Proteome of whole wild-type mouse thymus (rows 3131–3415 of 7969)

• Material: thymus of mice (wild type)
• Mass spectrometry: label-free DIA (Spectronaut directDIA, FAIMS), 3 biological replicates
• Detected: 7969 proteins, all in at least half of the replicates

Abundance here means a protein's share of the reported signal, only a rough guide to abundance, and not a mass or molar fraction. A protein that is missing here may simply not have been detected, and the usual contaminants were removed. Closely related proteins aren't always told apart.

3131. Wdhd1 (WD repeat and HMG-box DNA-binding protein 1) | 23 ppm
3132. Tbl3 (Transducin beta-like protein 3) | 23 ppm
3133. Rhob (Rho-related GTP-binding protein RhoB) | 23 ppm
3134. Ctdp1 (RNA polymerase II subunit A C-terminal domain phosphatase) | 23 ppm
3135. Eif2b4 (Translation initiation factor eIF2B subunit delta) | 23 ppm
3136. Bcl7c (B-cell CLL/lymphoma 7 protein family member C) | 23 ppm
3137. Pts (6-pyruvoyl tetrahydrobiopterin synthase) | 23 ppm
3138. Nemp1 (Nuclear envelope integral membrane protein 1) | 23 ppm
3139. Tacc1 (Transforming acidic coiled-coil-containing protein 1) | 23 ppm
3140. Fli1 (Friend leukemia integration 1 transcription factor) | 23 ppm
3141. Mff (Mitochondrial fission factor) | 23 ppm
3142. Itpr3 (Inositol 1,4,5-trisphosphate-gated calcium channel ITPR3) | 23 ppm
3143. Kyat3 (Kynurenine--oxoglutarate transaminase 3) | 23 ppm
3144. Derpc (Decreased expression in renal and prostate cancer protein) | 23 ppm
3145. Clp1 (Polyribonucleotide 5'-hydroxyl-kinase Clp1) | 23 ppm
3146. Irgq (Immunity-related GTPase family Q protein) | 23 ppm
3147. Lnpk (Endoplasmic reticulum junction formation protein lunapark) | 23 ppm
3148. Cp (Ceruloplasmin) | 23 ppm
3149. Nudt4 (Diphosphoinositol polyphosphate phosphohydrolase 2) | 23 ppm
3150. Babam2 (BRISC and BRCA1-A complex member 2) | 23 ppm
3151. Dnph1 (5-hydroxymethyl-dUMP N-hydrolase) | 23 ppm
3152. Naa20 (N-alpha-acetyltransferase 20) | 23 ppm
3153. Stx7 (Syntaxin-7) | 23 ppm
3154. Asph (Aspartyl/asparaginyl beta-hydroxylase) | 23 ppm
3155. Trmt1 (tRNA (guanine(26)-N(2))-dimethyltransferase) | 23 ppm
3156. Hikeshi (Protein Hikeshi) | 23 ppm
3157. Clu (Clusterin) | 23 ppm
3158. Hdac3 (Histone deacetylase 3) | 23 ppm
3159. Tubgcp2 (Gamma-tubulin complex component 2) | 22 ppm
3160. Atg7 (Ubiquitin-like modifier-activating enzyme ATG7) | 22 ppm
3161. Ints5 (Integrator complex subunit 5) | 22 ppm
3162. Plbd2 (Putative phospholipase B-like 2) | 22 ppm
3163. Map4k1 (Mitogen-activated protein kinase kinase kinase kinase 1) | 22 ppm
3164. Wtap (Pre-mRNA-splicing regulator WTAP) | 22 ppm
3165. Pcyt1a (Choline-phosphate cytidylyltransferase A) | 22 ppm
3166. Nnt (NAD(P) transhydrogenase, mitochondrial) | 22 ppm
3167. Ubr5 (E3 ubiquitin-protein ligase UBR5) | 22 ppm
3168. Syap1 (Synapse-associated protein 1) | 22 ppm
3169. C1qc (Complement C1q subcomponent subunit C) | 22 ppm
3170. Pam16 (Mitochondrial import inner membrane translocase subunit TIM16) | 22 ppm
3171. Slc28a2 (Sodium/nucleoside cotransporter 2) | 22 ppm
3172. Prkch (Protein kinase C eta type) | 22 ppm
3173. Ggps1 (Geranylgeranyl pyrophosphate synthase) | 22 ppm
3174. Smarcd1 (SWI/SNF-related matrix-associated actin-dependent regulator of chromatin subfamily D member 1) | 22 ppm
3175. Rala (Ras-related protein Ral-A) | 22 ppm
3176. P4ha1 (Prolyl 4-hydroxylase subunit alpha-1) | 22 ppm
3177. Guf1 (Translation factor Guf1, mitochondrial) | 22 ppm
3178. Gtf3c1 (General transcription factor 3C polypeptide 1) | 22 ppm
3179. Abr (Active breakpoint cluster region-related protein) | 22 ppm
3180. Dhcr7 (7-dehydrocholesterol reductase) | 22 ppm
3181. Dcaf13 (DDB1- and CUL4-associated factor 13) | 22 ppm
3182. Map2k3 (Dual specificity mitogen-activated protein kinase kinase 3) | 22 ppm
3183. Trappc2l (Trafficking protein particle complex subunit 2-like protein) | 22 ppm
3184. Ccdc93 (Coiled-coil domain-containing protein 93) | 22 ppm
3185. Taf7 (Transcription initiation factor TFIID subunit 7) | 22 ppm
3186. Clpp (ATP-dependent Clp protease proteolytic subunit, mitochondrial) | 22 ppm
3187. Lancl2 (LanC-like protein 2) | 22 ppm
3188. Fnbp4 (Formin-binding protein 4) | 22 ppm
3189. Parg (Poly(ADP-ribose) glycohydrolase) | 22 ppm
3190. Gtf2e2 (General transcription factor IIE subunit 2) | 22 ppm
3191. Lactb2 (Endoribonuclease LACTB2) | 22 ppm
3192. Pdcl (Phosducin-like protein) | 22 ppm
3193. Mtor (Serine/threonine-protein kinase mTOR) | 22 ppm
3194. Endog (Endonuclease G, mitochondrial) | 22 ppm
3195. B4galnt1 (Beta-1,4 N-acetylgalactosaminyltransferase 1) | 22 ppm
3196. Gaa (Lysosomal alpha-glucosidase) | 22 ppm
3197. Trappc4 (Trafficking protein particle complex subunit 4) | 22 ppm
3198. Rexo4 (RNA exonuclease 4) | 22 ppm
3199. Dcakd (Dephospho-CoA kinase domain-containing protein) | 22 ppm
3200. Nelfcd (Negative elongation factor D) | 22 ppm
3201. Tcirg1 (V-type proton ATPase subunit a) | 22 ppm
3202. Elf1 (ETS-related transcription factor Elf-1) | 22 ppm
3203. Utp14a (U3 small nucleolar RNA-associated protein 14 homolog A) | 22 ppm
3204. Syk (Tyrosine-protein kinase SYK) | 22 ppm
3205. Rabep2 (Rab GTPase-binding effector protein 2) | 22 ppm
3206. Pus1 (Pseudouridylate synthase 1 homolog) | 22 ppm
3207. Tradd (Tumor necrosis factor receptor type 1-associated DEATH domain protein) | 22 ppm
3208. Fam32a (Protein FAM32A) | 22 ppm
3209. Smad3 (Mothers against decapentaplegic homolog 3) | 22 ppm
3210. Ptbp2 (Polypyrimidine tract-binding protein 2) | 22 ppm
3211. Phf6 (PHD finger protein 6) | 22 ppm
3212. Cbll1 (E3 ubiquitin-protein ligase Hakai) | 22 ppm
3213. Trim56 (E3 ubiquitin-protein ligase TRIM56) | 22 ppm
3214. Iigp1 (Interferon-inducible GTPase 1) | 22 ppm
3215. Cald1 (Caldesmon 1) | 22 ppm
3216. Ddx49 (Probable ATP-dependent RNA helicase DDX49) | 22 ppm
3217. Vamp7 (Vesicle-associated membrane protein 7) | 22 ppm
3218. Dhx36 (ATP-dependent DNA/RNA helicase DHX36) | 22 ppm
3219. Cog5 (Conserved oligomeric Golgi complex subunit 5) | 22 ppm
3220. Unc119b (Protein unc-119 homolog B) | 22 ppm
3221. Setd3 (Actin-histidine N-methyltransferase) | 22 ppm
3222. Rplp1 (Large ribosomal subunit protein P1) | 22 ppm
3223. Aatf (Protein AATF) | 22 ppm
3224. Mrpl24 (Large ribosomal subunit protein uL24m) | 22 ppm
3225. Eif2b1 (Translation initiation factor eIF2B subunit alpha) | 22 ppm
3226. Fbln1 (Fibulin-1) | 22 ppm
3227. Arl2 (ADP-ribosylation factor-like protein 2) | 22 ppm
3228. Pkp3 (Plakophilin-3) | 22 ppm
3229. Rwdd4 (RWD domain-containing protein 4) | 22 ppm
3230. Plcg2 (1-phosphatidylinositol 4,5-bisphosphate phosphodiesterase gamma-2) | 22 ppm
3231. Erg28 (Ergosterol biosynthetic protein 28 homolog) | 22 ppm
3232. Hk2 (Hexokinase-2) | 22 ppm
3233. Utp6 (U3 small nucleolar RNA-associated protein 6 homolog) | 22 ppm
3234. Uba5 (Ubiquitin-like modifier-activating enzyme 5) | 22 ppm
3235. Abcf3 (ATP-binding cassette sub-family F member 3) | 22 ppm
3236. Hebp1 (Heme-binding protein 1) | 22 ppm
3237. Ppfia1 (Ppfia1 protein) | 22 ppm
3238. Bcl7a (B-cell CLL/lymphoma 7 protein family member A) | 22 ppm
3239. Gmeb2 (Glucocorticoid modulatory element-binding protein 2) | 22 ppm
3240. Armc8 (Armadillo repeat-containing protein 8) | 22 ppm
3241. Gnl2 (Nucleolar GTP-binding protein 2) | 22 ppm
3242. Unc45a (Protein unc-45 homolog A) | 22 ppm
3243. Spout1 (28S rRNA (uridine-N(3))-methyltransferase) | 22 ppm
3244. Stx11 (Syntaxin-11) | 22 ppm
3245. Dcp1a (mRNA-decapping enzyme 1A) | 22 ppm
3246. Arrb2 (Beta-arrestin-2) | 21 ppm
3247. Rhoh (Rho-related GTP-binding protein RhoH) | 21 ppm
3248. Mrps21 (Small ribosomal subunit protein bS21m) | 21 ppm
3249. Mmut (Methylmalonyl-CoA mutase, mitochondrial) | 21 ppm
3250. Cfd (Complement factor D) | 21 ppm
3251. Sf3b4 (Splicing factor 3B subunit 4) | 21 ppm
3252. Dnaaf10 (Dynein axonemal assembly factor 10) | 21 ppm
3253. Incenp (Inner centromere protein) | 21 ppm
3254. Synj2 (Synaptojanin-2) | 21 ppm
3255. Scart2 (SCART2 splice variant A) | 21 ppm
3256. Galns (N-acetylgalactosamine-6-sulfatase) | 21 ppm
3257. Lrpap1 (Alpha-2-macroglobulin receptor-associated protein) | 21 ppm
3258. Tut1 (Speckle targeted PIP5K1A-regulated poly(A) polymerase) | 21 ppm
3259. Arfgef1 (Brefeldin A-inhibited guanine nucleotide-exchange protein 1) | 21 ppm
3260. Agfg2 (Arf-GAP domain and FG repeat-containing protein 2) | 21 ppm
3261. Sqor (Sulfide:quinone oxidoreductase, mitochondrial) | 21 ppm
3262. Aspn (Asporin) | 21 ppm
3263. Pus10 (tRNA pseudouridine synthase Pus10) | 21 ppm
3264. Cog7 (Conserved oligomeric Golgi complex subunit 7) | 21 ppm
3265. Myo5a (Unconventional myosin-Va) | 21 ppm
3266. Dctn4 (Dynactin subunit 4) | 21 ppm
3267. Nek9 (Serine/threonine-protein kinase Nek9) | 21 ppm
3268. Mrpl49 (Large ribosomal subunit protein mL49) | 21 ppm
3269. Gbf1 (Golgi-specific brefeldin A-resistance guanine nucleotide exchange factor 1) | 21 ppm
3270. Casp2 (Caspase-2) | 21 ppm
3271. Bckdhb (2-oxoisovalerate dehydrogenase subunit beta, mitochondrial) | 21 ppm
3272. Ube2v2 (Ubiquitin-conjugating enzyme E2 variant 2) | 21 ppm
3273. Rab3gap2 (Rab3 GTPase-activating protein non-catalytic subunit) | 21 ppm
3274. Thap11 (THAP domain-containing protein 11) | 21 ppm
3275. Zc3h13 (Zinc finger CCCH domain-containing protein 13) | 21 ppm
3276. Gbe1 (1,4-alpha-glucan-branching enzyme) | 21 ppm
3277. Sirt1 (NAD-dependent protein deacetylase sirtuin-1) | 21 ppm
3278. Ralbp1 (RalA-binding protein 1) | 21 ppm
3279. Mrpl39 (Large ribosomal subunit protein mL39) | 21 ppm
3280. Cpq (Carboxypeptidase Q) | 21 ppm
3281. Aldh1a1 (Aldehyde dehydrogenase 1A1) | 21 ppm
3282. Wiz (Protein Wiz) | 21 ppm
3283. Plekhf1 (Pleckstrin homology domain-containing family F member 1) | 21 ppm
3284. Aoc3 (Amine oxidase [copper-containing] 3) | 21 ppm
3285. Akap13 (A-kinase anchor protein 13) | 21 ppm
3286. Mrpl22 (Large ribosomal subunit protein uL22m) | 21 ppm
3287. Nudcd3 (NudC domain-containing protein 3) | 21 ppm
3288. Pxmp4 (Peroxisomal membrane protein 4) | 21 ppm
3289. Ppan (Suppressor of SWI4 1 homolog) | 21 ppm
3290. Gga2 (ADP-ribosylation factor-binding protein GGA2) | 21 ppm
3291. Man2b2 (Epididymis-specific alpha-mannosidase) | 21 ppm
3292. Ints4 (Integrator complex subunit 4) | 21 ppm
3293. Ccnl2 (Cyclin-L2) | 21 ppm
3294. Rnaseh2c (Ribonuclease H2 subunit C) | 21 ppm
3295. Rab3gap1 (Rab3 GTPase-activating protein catalytic subunit) | 21 ppm
3296. Sipa1 (Signal-induced proliferation-associated protein 1) | 21 ppm
3297. Carmil2 (Capping protein, Arp2/3 and myosin-I linker protein 2) | 21 ppm
3298. Gne (Bifunctional UDP-N-acetylglucosamine 2-epimerase/N-acetylmannosamine kinase) | 21 ppm
3299. Kif22 (Kinesin-like protein KIF22) | 21 ppm
3300. Mov10 (Putative helicase MOV-10) | 21 ppm
3301. Atad2 (ATPase family AAA domain-containing protein 2) | 21 ppm
3302. Clns1a (Methylosome subunit pICln) | 21 ppm
3303. Akt1 (RAC-alpha serine/threonine-protein kinase) | 21 ppm
3304. Trappc6b (Trafficking protein particle complex subunit 6B) | 21 ppm
3305. Mix23 (Protein MIX23) | 21 ppm
3306. Polr1g (DNA-directed RNA polymerase I subunit RPA34) | 21 ppm
3307. Tsr1 (Pre-rRNA-processing protein TSR1 homolog) | 21 ppm
3308. Serpinb5 (Serpin B5) | 21 ppm
3309. Btaf1 (B-TFIID TATA-box binding protein associated factor 1) | 21 ppm
3310. Nol6 (Nucleolar protein 6) | 21 ppm
3311. Exosc3 (Exosome complex component RRP40) | 21 ppm
3312. Hdhd5 (Haloacid dehalogenase-like hydrolase domain-containing 5) | 21 ppm
3313. Plek (Pleckstrin) | 21 ppm
3314. Ccdc88b (Coiled-coil domain-containing protein 88B) | 21 ppm
3315. Mgll (Monoglyceride lipase) | 21 ppm
3316. Prorsd1 (Prolyl-tRNA synthetase associated domain-containing protein 1) | 21 ppm
3317. Rab5b (Ras-related protein Rab-5B) | 21 ppm
3318. Mon2 (Protein MON2 homolog) | 21 ppm
3319. Abhd14b (Putative protein-lysine deacylase ABHD14B) | 21 ppm
3320. Myo1b (Unconventional myosin-Ib) | 21 ppm
3321. Rbbp6 (E3 ubiquitin-protein ligase RBBP6) | 21 ppm
3322. Klhdc4 (Kelch domain-containing protein 4) | 21 ppm
3323. Slx9 (Ribosome biogenesis protein SLX9 homolog) | 21 ppm
3324. Raf1 (RAF proto-oncogene serine/threonine-protein kinase) | 21 ppm
3325. Prkar2b (cAMP-dependent protein kinase type II-beta regulatory subunit) | 21 ppm
3326. Nsdhl (Sterol-4-alpha-carboxylate 3-dehydrogenase, decarboxylating) | 21 ppm
3327. Rbp1 (Retinol-binding protein 1) | 21 ppm
3328. Tbl2 (Transducin beta-like protein 2) | 21 ppm
3329. Dus3l (tRNA-dihydrouridine(47) synthase [NAD(P)(+)]-like) | 21 ppm
3330. Adgre5 (Adhesion G protein-coupled receptor E5) | 20 ppm
3331. Nsd2 (Histone-lysine N-methyltransferase NSD2) | 20 ppm
3332. Lemd2 (LEM domain-containing protein 2) | 20 ppm
3333. Paf1 (RNA polymerase II-associated factor 1 homolog) | 20 ppm
3334. Ppt1 (Palmitoyl-protein thioesterase 1) | 20 ppm
3335. Rabggta (Geranylgeranyl transferase type-2 subunit alpha) | 20 ppm
3336. Ppp4r2 (Serine/threonine-protein phosphatase 4 regulatory subunit 2) | 20 ppm
3337. Suv39h1 (Histone-lysine N-methyltransferase SUV39H1) | 20 ppm
3338. Lman2l (VIP36-like protein) | 20 ppm
3339. Baz1a (Bromodomain adjacent to zinc finger domain protein 1A) | 20 ppm
3340. Commd9 (COMM domain-containing protein 9) | 20 ppm
3341. Stub1 (E3 ubiquitin-protein ligase CHIP) | 20 ppm
3342. Commd4 (COMM domain-containing protein 4) | 20 ppm
3343. Itga3 (Integrin alpha-3) | 20 ppm
3344. Myof (Myoferlin) | 20 ppm
3345. Manba (Beta-mannosidase) | 20 ppm
3346. Syne3 (Nesprin-3) | 20 ppm
3347. Acy1 (Aminoacylase-1) | 20 ppm
3348. Vps51 (Vacuolar protein sorting-associated protein 51 homolog) | 20 ppm
3349. Ptpn23 (Tyrosine-protein phosphatase non-receptor type 23) | 20 ppm
3350. Mrpl15 (Large ribosomal subunit protein uL15m) | 20 ppm
3351. Plcl2 (Inactive phospholipase C-like protein 2) | 20 ppm
3352. Pccb (Propionyl-CoA carboxylase beta chain, mitochondrial) | 20 ppm
3353. Nup43 (Nucleoporin Nup43) | 20 ppm
3354. Cd84 (SLAM family member 5) | 20 ppm
3355. Slc4a1ap (Solute carrier family 4 (anion exchanger), member 1, adaptor protein) | 20 ppm
3356. Rnf113a2 (Ring finger protein 113A2) | 20 ppm
3357. Commd7 (COMM domain-containing protein 7) | 20 ppm
3358. Wdr6 (tRNA (34-2'-O)-methyltransferase regulator WDR6) | 20 ppm
3359. Abraxas2 (BRISC complex subunit Abraxas 2) | 20 ppm
3360. Dpm3 (Dolichol-phosphate mannosyltransferase subunit 3) | 20 ppm
3361. Patz1 (POZ (BTB) and AT hook-containing zinc finger 1) | 20 ppm
3362. Abat (4-aminobutyrate aminotransferase, mitochondrial) | 20 ppm
3363. Dcaf1 (DDB1- and CUL4-associated factor 1) | 20 ppm
3364. Anapc2 (Anaphase-promoting complex subunit 2) | 20 ppm
3365. Ccdc47 (PAT complex subunit CCDC47) | 20 ppm
3366. Yif1b (Protein YIF1B) | 20 ppm
3367. Mpc1 (Mitochondrial pyruvate carrier 1) | 20 ppm
3368. Ncor1 (Nuclear receptor corepressor 1) | 20 ppm
3369. Mmtag2 (Multiple myeloma tumor-associated protein 2 homolog) | 20 ppm
3370. Rab22a (Ras-related protein Rab-22A) | 20 ppm
3371. Xpot (Exportin-T) | 20 ppm
3372. Agpat1 (1-acyl-sn-glycerol-3-phosphate acyltransferase alpha) | 20 ppm
3373. Pik3cg (Phosphatidylinositol 4,5-bisphosphate 3-kinase catalytic subunit gamma isoform) | 20 ppm
3374. Actr10 (Actin-related protein 10) | 20 ppm
3375. Plaat3 (Phospholipase A and acyltransferase 3) | 20 ppm
3376. Isy1 (Pre-mRNA-splicing factor ISY1 homolog) | 20 ppm
3377. Gtf2a2 (Transcription initiation factor IIA subunit 2) | 20 ppm
3378. Maoa (Amine oxidase [flavin-containing] A) | 20 ppm
3379. Timm8b (Mitochondrial import inner membrane translocase subunit Tim8 B) | 20 ppm
3380. Synj2bp (Synaptojanin-2-binding protein) | 20 ppm
3381. Pld4 (5'-3' exonuclease PLD4) | 20 ppm
3382. Saraf (Store-operated calcium entry-associated regulatory factor) | 20 ppm
3383. Prxl2a (Peroxiredoxin-like 2A) | 20 ppm
3384. Ktn1 (Kinectin) | 20 ppm
3385. Tns1 (Tensin-1) | 20 ppm
3386. Nme3 (Nucleoside diphosphate kinase 3) | 20 ppm
3387. Naa30 (N-alpha-acetyltransferase 30) | 20 ppm
3388. Vac14 (Protein VAC14 homolog) | 20 ppm
3389. Washc4 (WASH complex subunit 4) | 20 ppm
3390. Mocs3 (Adenylyltransferase and sulfurtransferase MOCS3) | 20 ppm
3391. Col6a4 (Collagen alpha-4(VI) chain) | 20 ppm
3392. Tjp2 (Tight junction protein 2) | 20 ppm
3393. Polb (DNA polymerase beta) | 20 ppm
3394. H6pd (GDH/6PGL endoplasmic bifunctional protein) | 20 ppm
3395. Dhx38 (RNA helicase) | 20 ppm
3396. Glmp (Glycosylated lysosomal membrane protein) | 20 ppm
3397. Fhip2a (FHF complex subunit HOOK interacting protein 2A) | 20 ppm
3398. Ufc1 (Ubiquitin-fold modifier-conjugating enzyme 1) | 20 ppm
3399. Ciao2b (Cytosolic iron-sulfur assembly component 2B) | 20 ppm
3400. Iap (IgE-binding protein) | 20 ppm
3401. Lsm1 (U6 snRNA-associated Sm-like protein LSm1) | 20 ppm
3402. Camk1 (Calcium/calmodulin-dependent protein kinase type 1) | 20 ppm
3403. Ank3 (Ankyrin-3) | 20 ppm
3404. Rbbp9 (Serine hydrolase RBBP9) | 20 ppm
3405. Bid (BH3-interacting domain death agonist) | 20 ppm
3406. Ciao1 (Probable cytosolic iron-sulfur protein assembly protein CIAO1) | 20 ppm
3407. Mphosph10 (U3 small nucleolar ribonucleoprotein protein MPP10) | 20 ppm
3408. Galm (Galactose mutarotase) | 20 ppm
3409. Dhrs7 (Dehydrogenase/reductase SDR family member 7) | 20 ppm
3410. Mcpt4 (Mast cell protease 4) | 20 ppm
3411. Slc35b2 (Adenosine 3'-phospho 5'-phosphosulfate transporter 1) | 20 ppm
3412. Fer (Tyrosine-protein kinase Fer) | 20 ppm
3413. Emc3 (ER membrane protein complex subunit 3) | 20 ppm
3414. Dtd1 (D-aminoacyl-tRNA deacylase 1) | 20 ppm
3415. Nfkb2 (Nuclear factor NF-kappa-B p100 subunit) | 20 ppm